**atp5f1c – ATP synthase subunit gamma in Xenopus tropicalis**

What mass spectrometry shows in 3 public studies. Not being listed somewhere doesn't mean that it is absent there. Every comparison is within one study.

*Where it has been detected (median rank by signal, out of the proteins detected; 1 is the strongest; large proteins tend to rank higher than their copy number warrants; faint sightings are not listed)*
* stratum corneum [rank 130 of 290 (1 study)]
* embryo [rank 380 of 1900 (1 study)]
* toe tip [rank 470 of 2300 (1 study)]
* toe tip with claw [rank 520 of 2100 (1 study)]
* back skin [rank 720 of 2100 (1 study)]